Title: Rattus norvegicus Tetratricopeptide repeat protein 9C (Ttc9c)

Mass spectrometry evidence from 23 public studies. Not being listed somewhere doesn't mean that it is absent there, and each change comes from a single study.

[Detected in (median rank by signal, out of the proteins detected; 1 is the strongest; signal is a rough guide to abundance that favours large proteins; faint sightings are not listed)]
cerebral cortex  #1300 of 3900 (1 study)
INS-1E cells  #2100 of 10000 (1 study)
frontal cortex  #1600 of 4800 (1 study)
prostate  #1900 of 3900 (1 study)
PC12 cells  #1900 of 3600 (3 studies, 1200 to 2100)
brain  #2700 of 5500 (2 studies, 1800 to 3700)
cardiomyocytes  #2400 of 4000 (1 study)
cultured neuronal cells  #3000 of 6300 (1 study)
hippocampus  #3100 of 6400 (4 studies, 2400 to 6200)
cerebellum molecular layer  #2800 of 5100 (1 study)
INS-1 832/13 cells  #2200 of 3200 (1 study)
thymus  #2600 of 3800 (1 study)
cerebellar white matter  #3100 of 4900 (1 study)
INS-1 cells  #3100 of 4600 (1 study)
medial amygdala  #3100 of 4500 (1 study)
kidney  #4200 of 7600 (2 studies, 4200 to 4300)
heart primordium  #4500 of 7200 (1 study)
neurointermediate lobe of pituitary  #4500 of 7000 (1 study)
primitive heart tube  #4700 of 7100 (1 study)

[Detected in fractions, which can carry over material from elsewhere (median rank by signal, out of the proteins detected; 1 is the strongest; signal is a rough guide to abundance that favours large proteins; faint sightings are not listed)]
INS-1E cells, cytoplasm  #950 of 6800 (1 study)

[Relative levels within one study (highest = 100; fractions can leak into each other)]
fractions of INS-1E cells: cytoplasm 100, whole 32, membranes 2, nucleus 2

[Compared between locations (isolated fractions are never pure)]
cytoplasm vs total lysate [Rattus norvegicus INS-1E cells]: 2.4x higher (n=3)
membrane fraction vs total lysate [Rattus norvegicus INS-1E cells]: 16x lower (n=3)
nucleus vs total lysate [Rattus norvegicus INS-1E cells]: 15x lower (n=3)